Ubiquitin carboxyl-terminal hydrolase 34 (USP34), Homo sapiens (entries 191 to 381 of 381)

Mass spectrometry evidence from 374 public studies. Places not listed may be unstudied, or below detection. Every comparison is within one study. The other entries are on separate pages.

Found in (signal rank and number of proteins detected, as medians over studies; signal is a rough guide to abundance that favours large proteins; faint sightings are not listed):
  peripheral blood mononuclear cells	rank 3600 of 5700 (2 studies, 3100 to 4100)
  SEM cells	rank 4300 of 8100 (1 study)
  NT2-D1 cells	rank 3400 of 5000 (1 study)
  A-498 cells	rank 4100 of 7400 (1 study)
  MRC-5 cells	rank 3700 of 5900 (1 study)
  PLB-985 cells	rank 3800 of 5900 (1 study)
  MRC-5 cells (Homo sapiens with Simian adenovirus Y25 with Severe acute respiratory syndrome coronavirus 2)	rank 3800 of 5900 (1 study)
  LPS141 cells	rank 4400 of 8200 (1 study)
  HFFF2 cells (Homo sapiens with Human betaherpesvirus 5)	rank 4000 of 6800 (1 study)
  colon mucosa	rank 3400 of 4900 (1 study)
  GAMG cells	rank 4100 of 7000 (2 studies, 3700 to 4500)
  iPSC-derived astrocytes (Homo sapiens with JC polyomavirus)	rank 4300 of 7600 (1 study)
  OCI-AML5 cells	rank 3800 of 5900 (1 study)
  iPSC-derived microglia	rank 4000 of 6500 (1 study)
  umbilical vein endothelial cells	rank 3800 of 5900 (2 studies, 3400 to 4300)
  CD34+ hematopoietic stem/progenitor cells	rank 4200 of 7000 (1 study)
  PANC-1 cells	rank 4300 of 7500 (4 studies, 3200 to 5400)
  pancreatic cancer cells	rank 4200 of 7000 (2 studies, 3200 to 5200)
  brain organoids (Homo sapiens with Oropouche virus)	rank 3600 of 5200 (1 study)
  GP2d cells	rank 4000 of 6200 (1 study)
  Flp-In 293 cells	rank 4400 of 7700 (1 study)
  A431 cells	rank 4500 of 8000 (2 studies, 4000 to 5100)
  U1 cells (Homo sapiens with Human immunodeficiency virus 1)	rank 4100 of 6400 (1 study)
  organotypic epidermis	rank 4200 of 6700 (1 study)
  iPSC-derived astrocytes	rank 4300 of 6900 (2 studies, 4000 to 4500)
  MD55A3 cells	rank 4500 of 7700 (1 study)
  HFFF2 cells	rank 4200 of 6700 (1 study)
  OVCAR-3 cells	rank 4800 of 8700 (2 studies, 4400 to 5200)
  HMy2.C1R cells	rank 4600 of 7700 (1 study)
  lung	rank 5200 of 9800 (2 studies, 3800 to 6500)
  liver sinusoidal endothelial cells	rank 4300 of 6800 (1 study)
  iPSC-derived neurons	rank 4700 of 8100 (3 studies, 3800 to 4900)
  Ewing sarcoma cells	rank 4500 of 7300 (1 study)
  H460 cells	rank 4300 of 6500 (1 study)
  PC-3 cells	rank 4600 of 7500 (3 studies, 3500 to 4900)
  NCI-H2030 cells	rank 4200 of 6200 (1 study)
  MCF10A cells	rank 4600 of 7400 (3 studies, 2000 to 5200)
  A549-ACE2 cells (Homo sapiens with Severe acute respiratory syndrome coronavirus 2)	rank 4200 of 6300 (1 study)
  U-87 MG cells	rank 4800 of 7900 (2 studies, 4200 to 5400)
  induced pluripotent stem cells	rank 4800 of 7900 (8 studies, middle half 3900 to 5000)
  A549-ACE2 cells	rank 4300 of 6300 (1 study)
  LS1034 cells	rank 4800 of 7900 (1 study)
  A2780 cells	rank 4800 of 7600 (2 studies, 4700 to 4800)
  Huh7 cells (Homo sapiens with SARS coronavirus)	rank 4400 of 6500 (1 study)
  LP-1 cells	rank 5000 of 8100 (1 study)
  LNCaP cells	rank 4500 of 6600 (3 studies, 2800 to 5200)
  OPM-2 cells	rank 5000 of 8100 (1 study)
  KM12 cells	rank 4600 of 6700 (1 study)
  NCI-H660 cells	rank 5500 of 9500 (1 study)
  iPSC-derived cardiomyocytes	rank 6000 of 11000 (1 study)
  HEK293 Flp-In cells	rank 5300 of 8400 (1 study)
  gastric cancer cell lines	rank 5000 of 7500 (1 study)
  MCF7 and T47D cells	rank 5100 of 7400 (1 study)
  induced neurons	rank 5200 of 7600 (3 studies, 3200 to 5700)
  medulloblastoma	rank 5300 of 7700 (2 studies, 4800 to 5700)
  head and neck squamous cell carcinoma tumor	rank 5800 of 9200 (1 study)
  colorectal tumor	rank 6000 of 10000 (1 study)
  HUVEC	rank 5700 of 8900 (2 studies, 5700 to 5800)
  iPSC-derived macrophages	rank 5900 of 9100 (1 study)
  ovarian tumor	rank 5800 of 8900 (1 study)
  medulloblastoma tumor	rank 5800 of 8300 (1 study)
  SW1463 cells	rank 5900 of 8600 (1 study)
  prostate cancer cells	rank 6300 of 9600 (1 study)

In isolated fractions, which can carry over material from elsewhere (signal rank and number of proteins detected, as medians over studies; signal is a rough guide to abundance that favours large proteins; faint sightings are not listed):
  KOPN-8 cells, cell surface	rank 130 of 2100 (1 study)
  SEM cells, cell surface	rank 220 of 2400 (1 study)
  BEL-1 cells, cell surface	rank 220 of 2300 (1 study)
  BV-173 cells, cell surface	rank 240 of 2500 (1 study)
  EBV B lymphoblastoid cells, cell surface	rank 250 of 2700 (1 study)
  TOM-1 cells, cell surface	rank 240 of 2300 (1 study)
  SUP-B15 cells, cell surface	rank 330 of 2300 (1 study)
  RS4;11 cells, cell surface	rank 380 of 2600 (1 study)
  naive pluripotent stem cells, chromatin	rank 690 of 5600 (1 study)
  ARH-77 cells, cell surface	rank 650 of 2500 (1 study)
  AMO-1 cells, cell surface	rank 890 of 3400 (1 study)

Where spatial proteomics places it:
  cytosol	U2OS cells, HEK293 cells, SGBS preadipocytes, A549 cells
  nucleosol	HCC827 cells, NCI-H322 cells
  nucleus	NCI-H1975 cells, NCI-H2009 cells

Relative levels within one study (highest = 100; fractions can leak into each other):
  HCC1599 cells 100, HCC2157 cells 99, MDA-MB-468 cells 65, MDA-MB-453 cells 61, down to HCC1937 cells 50
  HEL92.1.7 cells 100, KG-1a cells 99, SET-2 cells 94, OCI-AML3 cells 91, down to PL-21 cells 24
  NCI-H2030 cells 100, SK-MEL-2 cells 89, SK-MEL-147 cells 79, K562 cells 77, down to LPS141 cells 48
  SW1990 cells 100, MIA PaCa-2 cells 70, Panc 10.05 cells 40, HPAC cells 37, down to AsPC-1 cells 25
  fractions of MDA-MB-231 cells: large extracellular vesicles 100, motile vesicles 23, small extracellular vesicles 22, blebbisomes 14

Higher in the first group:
  thalidomide-degrader-resistant vs parental, in human A1847 ovarian cancer cells: 1.5-fold (n=4)
  development group (neonates and infants) vs children and adults, in brain microvessels isolated from post-mortem human cortex: 2.9-fold (n=10)
  heat shock vs control, in crude chromatin fraction of human HEK293 cells: 2.4-fold (n=3)
  heat shock followed by recovery vs control, in crude chromatin fraction of human HEK293 cells: 2-fold (n=3)
  iPSC 201B7 vs parental dermal fibroblasts, in human induced pluripotent stem cells 201B7 vs human dermal fibroblasts HDF1388 in culture: 1.6-fold (n=3)
  HSV-1 (MOI 1, 5 days) vs mock infection, in human iPSC-derived (KOLF2.1J) neurons differentiated for 21 days: 1.5-fold (n=3)
  MVA infection (12 h) vs mock-infected (12 h), in PMA-differentiated human THP-1 macrophages: 1.4-fold (n=2)
  MVA infection with cytosine arabinoside (12 h) vs mock-infected (12 h), in PMA-differentiated human THP-1 macrophages: 1.3-fold (n=2)
  32 °C vs 37 °C in CPSF6 knockdown cells, in human U-2 OS osteosarcoma cells: 1.5-fold (n=4)

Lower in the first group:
  cortical organoids (IDMA medium) vs undifferentiated iPSCs, in 10-week cortical organoids differentiated from human induced pluripotent stem cells vs human induced pluripotent stem cells (UCLiOO017-A-1 line): 5.2-fold (n=3)
  cortical organoids (BrainPhys medium) vs undifferentiated iPSCs, in 10-week cortical organoids differentiated from human induced pluripotent stem cells vs human induced pluripotent stem cells (UCLiOO017-A-1 line): 3-fold (n=3)
  menadione vs untreated, in human DU145 prostate cancer cells: 1.8-fold (n=4)
  CB039 (24 h) vs DMSO, in human HCT-116 colon cancer cells: 1.7-fold (n=4)
  indisulam (24 h) vs DMSO, in human HCT116 cells: 1.9-fold (n=6)
  cPDS vs untreated, in human HEK293T cells: 1.6-fold (n=5)
  MG132 vs DMSO in complete medium, in human HEK293T cells: 1.5-fold (n=4)
  MG132 vs DMSO in cysteine-free medium, in human HEK293T cells: 2.1-fold (n=4)
  DMAG-17 (3 days) vs untreated, in proliferative early-passage human IMR90 lung fibroblasts: 1.5-fold (n=3)
  induced hepatocytes vs iPSCs, both control, in induced hepatocytes differentiated from human iPSCs in culture vs human induced pluripotent stem cells: quantified only in iPSC control (n=5)
  day 8 vs day 0 of neuronal differentiation, in H9 human embryonic stem cells differentiating into induced neurons by NGN2 induction: 1.3-fold (n=2)
  day 10 vs day 0 of neuronal differentiation, in H9 human embryonic stem cells differentiating into induced neurons by NGN2 induction: 1.3-fold (n=2)
  day 12 vs day 0 of neuronal differentiation, in H9 human embryonic stem cells differentiating into induced neurons by NGN2 induction: 1.4-fold (n=2)
  day 14 of neuronal differentiation vs undifferentiated iPSCs, in human KOLF2.1J iPSCs differentiated into neurons in culture: 1.6-fold (n=5)
  day 28 of neuronal differentiation vs undifferentiated iPSCs, in human KOLF2.1J iPSCs differentiated into neurons in culture: 2.1-fold (n=5)
  day 7 of differentiation vs day 0 iPSCs, in human Ff-I01 iPSCs differentiated into hepatocyte-like cells in 2D culture: 1.6-fold (n=3)
  day 9 of differentiation vs day 0 iPSCs, in human Ff-I01 iPSCs differentiated into hepatocyte-like cells in 2D culture: 1.6-fold (n=3)
  day 11 of differentiation vs day 0 iPSCs, in human Ff-I01 iPSCs differentiated into hepatocyte-like cells in 2D culture: 1.5-fold (n=3)
  day 13 of differentiation vs day 0 iPSCs, in human Ff-I01 iPSCs differentiated into hepatocyte-like cells in 2D culture: 1.7-fold (n=3); this study has 2 more such comparisons
  imatinib-resistant ImR vs parental K562, both drug-free, in human K562 chronic myeloid leukemia cells and their imatinib-resistant derivative ImR: 1.4-fold (n=4)
  palbociclib (7 days) vs DMSO, serum-free medium for the last 24 h, in human MDA-MB-231 breast cancer cells: 1.4-fold (n=3)
  EZH2 inhibitor vs DMSO, in human OCI-Ly18 diffuse large B cell lymphoma cells: 3.5-fold (n=4)
  DOT1L inhibitor plus EZH2 inhibitor vs DMSO, in human OCI-Ly18 diffuse large B cell lymphoma cells: 1.6-fold (n=4)
  long-term zinc treatment vs untreated, in human PC-3 prostate cancer cells: quantified only in PC-3 control (n=3)
  retinoic acid (7 days) vs vehicle, in human SH-SY5Y neuroblastoma cells: 1.6-fold (n=3)
  39 °C vs 37 °C in non-silencing control cells, in human U-2 OS osteosarcoma cells: 1.9-fold (n=4)
  39 °C vs 37 °C in CPSF6 knockdown cells, in human U-2 OS osteosarcoma cells: 1.9-fold (n=4)
  100 mM ethanol for 48 h vs untreated, in human VL-17A cells (HepG2 derivative overexpressing alcohol dehydrogenase and CYP2E1): 1.6-fold (n=5)
  aging vs control, in human WI-38 fibroblast cells: 1.8-fold

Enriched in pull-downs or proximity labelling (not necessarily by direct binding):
  NCAP-GFP-His pull-down vs GFP-His alone, both untreated, in anti-His pull-downs from human A549 lung carcinoma cells transfected with GFP-His-tagged constructs: 2.7-fold (n=3)
  BRD9-TurboID vs mCherry-TurboID control, in streptavidin pull-downs of biotinylated proteins from human A549 cells expressing BRD9-TurboID vs streptavidin pull-downs of biotinylated proteins from human A549 cells expressing mCherry-TurboID: 13-fold (n=3)
  V5-CT45 pull-down vs V5 alone, in anti-V5 pull-downs from human COV318 ovarian cancer cells: quantified only in COV318 V5-CT45 (n=3)
  wild-type (0 h) CK1α pull-down vs CK1α knockout, in anti-CK1α immunoprecipitates from human cultured cells: 2.3-fold (n=4)
  wild-type (2 h) CK1α pull-down vs CK1α knockout, in anti-CK1α immunoprecipitates from human cultured cells: 2.4-fold (n=4)
  His-VAPA pull-down vs His-GFP alone, in His-tag pull-downs from cultured human cells: 4.9-fold (n=4)
  PIH1D1 BioID vs EGFP BioID, with FBS, in streptavidin pull-downs of BioID-labelled proteins from human Flp-In T-REx 293 cells: quantified only in PIH1D1 FBS (n=3)
  UXT BioID vs EGFP BioID, with FBS, in streptavidin pull-downs of BioID-labelled proteins from human Flp-In T-REx 293 cells: quantified only in UXT FBS (n=3)
  E273T envelope pull-down vs control pull-down, in anti-FLAG pull-downs from human HaCaT keratinocytes expressing FLAG-tagged dengue virus envelope protein: quantified only in HaCaT E273T (n=3)
  TurboID-PARP7 pull-down vs parental cells without TurboID, in streptavidin pull-downs of biotinylated proteins from human HAP1 cells: quantified only in TurboID-PARP7 (n=3)
  TurboID-RNF10 (24 h) pull-down vs TurboID-eGFP (6 h induction) pull-down, in streptavidin pull-downs of biotinylated proteins from human HEK293 Flp-In cells expressing TurboID-RNF10 vs streptavidin pull-downs of biotinylated proteins from human HEK293 Flp-In cells expressing TurboID-eGFP: 14-fold (n=3)
  BirA*-LSD1 pull-down vs BirA*-NLS, in streptavidin pull-downs from human HEK293T cells transiently expressing BirA* fusion proteins: 3.3-fold (n=3)
  BirA*-CoREST1 pull-down vs BirA*-NLS, in streptavidin pull-downs from human HEK293T cells transiently expressing BirA* fusion proteins: 15-fold (n=3)
  BirA*-PHF21A pull-down vs BirA*-NLS, in streptavidin pull-downs from human HEK293T cells transiently expressing BirA* fusion proteins: 3.4-fold (n=3)
  H1.2 pull-down vs empty beads, in Strep-Tactin pull-downs from human HEK293T cell lysate: 420-fold (n=3)
  ubiquitin pull-down vs empty beads, in Strep-Tactin pull-downs from human HEK293T cell lysate: 21-fold (n=3)
  ZNF746 miniTurbo pull-down (DMSO) vs NLS-miniTurbo control, in streptavidin pull-downs of biotinylated proteins from human HEK293T cells expressing miniTurbo fusions: 36-fold (n=3)
  EV RNA-tagged pull-down vs control, 3 h co-incubation, in RNA-binding protein pull-downs from human Jurkat T cells co-incubated with EVs from RBE cells: quantified only in EV RNA 3 h (n=3)
  EV RNA-tagged pull-down vs control, 5 h co-incubation, in RNA-binding protein pull-downs from human Jurkat T cells co-incubated with EVs from RBE cells: quantified only in EV RNA 5 h (n=3)
  TYK2-TurboID vs TurboID-GFP-NES, both with IFN-α2 for 20 min, in streptavidin pull-downs of biotinylated proteins from human MRC-5/hTERT lung fibroblasts expressing TurboID fusions: quantified only in TYK2 20 min (n=3)
  V5-CT45 pull-down vs V5 alone, in anti-V5 pull-downs from human OVCAR5 ovarian cancer cells: quantified only in OVCAR5 V5-CT45 (n=3)
  TurboID-TRIM52 pull-down vs TurboID-EGFP pull-down, both untreated, in streptavidin pull-downs of biotinylated proteins from human RKO cells expressing TurboID-TRIM52 vs streptavidin pull-downs of biotinylated proteins from human RKO cells expressing TurboID-EGFP: 2.9-fold (n=3)
  TurboID-TRIM52 pull-down vs TurboID-EGFP pull-down, both with epoxomicin, in streptavidin pull-downs of biotinylated proteins from human RKO cells expressing TurboID-TRIM52 vs streptavidin pull-downs of biotinylated proteins from human RKO cells expressing TurboID-EGFP: 3-fold (n=3)
  miniTurbo-mCherry-p62 proximity labelling vs mCherry-p62 without miniTurbo, in streptavidin pull-downs of biotinylated proteins from human RPE1 cells stably expressing mCherry-p62: 2.9-fold (n=4)
  NS5 BioID vs negative control, in BioID proximity-labelled proteins from human T-REx HEK293 cells: 7.2-fold (n=4)

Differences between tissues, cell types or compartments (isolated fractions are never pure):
  nuclear fraction vs cytoplasmic fraction, in Homo sapiens HEK293F cells: 3.2-fold higher (n=4)
  microsomes vs cell lysate, in human HEK293T cells expressing cleavable epitope-tagged REEP5: 1.5-fold lower (n=3)
  microsomes vs cell lysate, in human HEK293T cells expressing cleavable epitope-tagged SEC61b: 1.7-fold lower (n=3)
  RKO cells vs iPSCs, in Homo sapiens: 1.5-fold higher (n=3)

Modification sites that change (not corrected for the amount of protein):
  K2100 ubiquitination (diGly remnant on lysine) (Q70CQ2): CCNF knockout vs wild type, in human SH-SY5Y cells: 1.5-fold lower (n=4)
  K2134 acetylation (Q70CQ2): MS-275 (3 µM, 24 h) vs untreated, in human HAP1 cells: 1.4-fold lower (n=3)
  K3353 acetylation (Q70CQ2): MS-275 (3 µM, 24 h) vs untreated, in human HAP1 cells: 1.4-fold higher (n=3)
  S2488 phosphorylation (Q70CQ2): okadaic acid vs untreated, in human retinal pigment epithelial cells: 1.4-fold lower (n=3)
  S2930 phosphorylation (Q70CQ2): 10% serum (10 min) vs untreated, in human cardiac myocytes (HCM) in culture: 24-fold lower (n=4)
  S3358 phosphorylation (Q70CQ2): 10% serum (10 min) vs untreated, in human cardiac myocytes (HCM) in culture: 9.3-fold lower (n=4)
  S3358 phosphorylation (Q70CQ2): Salmonella infection (2 h) vs uninfected, in human HCT116 cells: 1.9-fold higher (n=3)
  S3358 phosphorylation (Q70CQ2): cisplatin for 24 h vs untreated, V5 control cells, in human OVCAR5 ovarian cancer cells: 6.2-fold higher (n=4)
  S3358 phosphorylation (Q70CQ2): cisplatin for 24 h vs untreated, V5-CT45 cells, in human OVCAR5 ovarian cancer cells: 4.8-fold higher (n=4)
  S3358 phosphorylation (Q70CQ2): additional 10% serum (10 min) vs untreated, in human SU-DHL-4 cells: 1.6-fold higher (n=4)
  S3358 and/or S3359 phosphorylation (Q70CQ2): monkeypox virus infection (24 h) vs mock, in human foreskin fibroblast HFF-1 cells: 1.9-fold higher (n=5)
  S3359 phosphorylation (Q70CQ2): hypoxia and glucose deprivation vs normoxia and glucose-replete, in human 5637 bladder cancer cells: 2-fold higher (n=3)
  S3386 phosphorylation (Q70CQ2): cisplatin for 24 h vs untreated, V5 control cells, in human OVCAR5 ovarian cancer cells: 4.2-fold higher (n=4)
  S3386 phosphorylation (Q70CQ2): DYRK1A(WT)-SFB overexpression vs parental, in human RPE-1 retinal pigment epithelial cells: 2.1-fold higher (n=4)
  S3386 phosphorylation (Q70CQ2): kinase-dead DYRK1A(K188R)-SFB vs wild-type DYRK1A-SFB overexpression, in human RPE-1 retinal pigment epithelial cells: 2.1-fold lower (n=4)
  S3406 phosphorylation (Q70CQ2): DYRK1B-SFB overexpression (doxycycline, 36 h) vs DYRK1B control line, in human RPE1 epithelial cells: 1.5-fold lower (n=2)
  S3406 phosphorylation (Q70CQ2): 4 days vs 0 min of differentiation, in human pluripotent stem cells differentiating into cerebral organoids: 1.3-fold higher (n=4)
  S3406 phosphorylation (Q70CQ2): 8 days vs 0 min of differentiation, in human pluripotent stem cells differentiating into cerebral organoids: 1.3-fold higher (n=4)
  S487 phosphorylation (Q70CQ2): 10% serum (10 min) vs untreated, in human cardiac myocytes (HCM) in culture: 2-fold lower (n=4)
  S487 phosphorylation (Q70CQ2): 10% serum (10 min) vs untreated, in human DLD-1 cells: 2.6-fold lower (n=4)
  S681 phosphorylation (Q70CQ2): 10% serum (10 min) vs untreated, in human HaCaT cells: 19-fold higher (n=4)
  S681 phosphorylation (Q70CQ2): 10% serum (10 min) vs untreated, in human ML-1 cells: 18-fold higher (n=4)
  S718 phosphorylation (Q70CQ2): additional 10% serum (10 min) vs untreated, in human SU-DHL-4 cells: 3.9-fold higher (n=4)
  T1560 phosphorylation (Q70CQ2): 30 min anti-IgM stimulation vs unstimulated, both with DMSO solvent, in human BL-2 Burkitt lymphoma cells: 2.5-fold higher (n=2)
  T3350 phosphorylation (Q70CQ2): 30 min anti-IgM stimulation vs unstimulated, both with DMSO solvent, in human BL-2 Burkitt lymphoma cells: 1.5-fold lower (n=2)
  T3350 phosphorylation (Q70CQ2): MRTX1257 (24 h) vs DMSO, in human NCI-H358 lung cancer cells: 2.2-fold lower (n=4)
  T3350 phosphorylation (Q70CQ2): MRTX1257 (24 h) vs DMSO, in human MIA PaCa-2 pancreatic cancer cells: 2.6-fold lower (n=4)
  T3350 phosphorylation (Q70CQ2): vvDD-IL2 vaccinia virus infection vs mock, in human PANC-1 pancreatic carcinoma cells: 1.9-fold lower (n=4)
  T3350 phosphorylation (Q70CQ2): copanlisib plus subasumstat (24 h) vs vehicle control (24 h), in human pancreatic ductal adenocarcinoma cells: 1.7-fold lower (n=3)
  T3350 phosphorylation (Q70CQ2): 8 days vs 0 min of differentiation, in human pluripotent stem cells differentiating into cerebral organoids: 1.4-fold lower (n=4)
  T3381 phosphorylation (Q70CQ2): doxycycline-induced KRAS G12D vs vehicle, in human iPSC-derived alveolar epithelial type 2 cells carrying doxycycline-inducible KRAS G12D: 1.7-fold lower (n=4)
  T3381 phosphorylation (Q70CQ2): MRTX1257 (24 h) vs DMSO, in human MIA PaCa-2 pancreatic cancer cells: 1.3-fold higher (n=4)
  T3381 phosphorylation (Q70CQ2): cisplatin for 24 h vs untreated, V5 control cells, in human OVCAR5 ovarian cancer cells: 2.8-fold higher (n=4)
  T3381 phosphorylation (Q70CQ2): cisplatin for 24 h vs untreated, V5-CT45 cells, in human OVCAR5 ovarian cancer cells: 3.2-fold higher (n=4)
  T3381 phosphorylation (Q70CQ2): DYRK1A(WT)-SFB overexpression vs parental, in human RPE-1 retinal pigment epithelial cells: 2.4-fold higher (n=4)
  T3381 phosphorylation (Q70CQ2): kinase-dead DYRK1A(K188R)-SFB vs wild-type DYRK1A-SFB overexpression, in human RPE-1 retinal pigment epithelial cells: 2.7-fold lower (n=4)
  T3381 phosphorylation (Q70CQ2): MRTX1257 (72 h) vs DMSO, in human SW837 colorectal cancer cells: 1.6-fold higher (n=4)
  T3383 phosphorylation (Q70CQ2): cisplatin for 24 h vs untreated, V5-CT45 cells, in human OVCAR5 ovarian cancer cells: 2.8-fold higher (n=4)
  T3383 phosphorylation (Q70CQ2): DYRK1A(WT)-SFB overexpression vs parental, in human RPE-1 retinal pigment epithelial cells: 1.9-fold higher (n=4)
  T3383 phosphorylation (Q70CQ2): kinase-dead DYRK1A(K188R)-SFB vs wild-type DYRK1A-SFB overexpression, in human RPE-1 retinal pigment epithelial cells: 2.2-fold lower (n=4)
  Y1466 phosphorylation (Q70CQ2): rapamycin vs DMSO, both with anti-IgM, in human BL-2 Burkitt lymphoma cells: 1.9-fold higher (n=2)
  Y2932 phosphorylation (Q70CQ2): 10% serum (10 min) vs untreated, in human cardiac myocytes (HCM) in culture: 71-fold lower (n=4)